B4DVJ0 – Glucose-6-phosphate isomerase, Homo sapiens

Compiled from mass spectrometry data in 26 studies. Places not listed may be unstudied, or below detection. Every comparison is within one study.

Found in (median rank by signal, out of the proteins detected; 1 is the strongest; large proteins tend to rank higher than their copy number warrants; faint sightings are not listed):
organotypic epidermis [#93 of 6700 (1 study)]
colon organoids [#74 of 2800 (2 studies, 68 to 80)]
KKU-100 cells [#20 of 130 (1 study)]
lens [#68 of 980 (1 study)]
GAMG cells [#190 of 7400 (1 study)]
SEM cells [#210 of 8100 (1 study)]
meningioma [#120 of 2100 (1 study)]
macrophages [#170 of 3900 (1 study)]
KCNR cells [#280 of 8700 (1 study)]
podocytes [#180 of 2900 (1 study)]
pancreas [#170 of 2600 (2 studies, 160 to 180)]
prostate tumor orthograft (Homo sapiens with Mus musculus) [#210 of 3000 (1 study)]
meninges [#200 of 2400 (1 study)]
Mast97 cells [#440 of 8700 (1 study)]
MAST109 cells [#440 of 8700 (1 study)]
kidney organoids [#320 of 4200 (1 study)]
carotid artery [#110 of 370 (1 study)]
breast milk [#270 of 460 (1 study)]

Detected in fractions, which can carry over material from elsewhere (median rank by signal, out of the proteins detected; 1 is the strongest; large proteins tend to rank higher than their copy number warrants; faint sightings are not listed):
neutrophils, cytosol [#21 of 1500 (1 study)]
HaCaT cells, culture medium [#22 of 1100 (1 study)]
A431 cells, culture medium [#39 of 1100 (1 study)]
tumoroids, culture medium [#50 of 760 (1 study)]
induced pluripotent stem cells, culture medium [#110 of 1600 (1 study)]
neuroblastoma tumoroids, culture medium [#100 of 1200 (1 study)]
adipose-derived mesenchymal stromal cells, culture medium [#130 of 880 (1 study)]
HPDE H6c7 cells, culture medium [#150 of 510 (1 study)]
KG-1a cells, SMA-resistant membranes [#400 of 2700 (1 study)]
Jurkat cells, SMA-resistant membranes [#320 of 1500 (1 study)]

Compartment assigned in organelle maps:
cytosol [HEK293 cells]

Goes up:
formalin-fixed paraffin-embedded pancreas tissue from people; pancreatic ductal adenocarcinoma vs normal: 1.7× (n=9)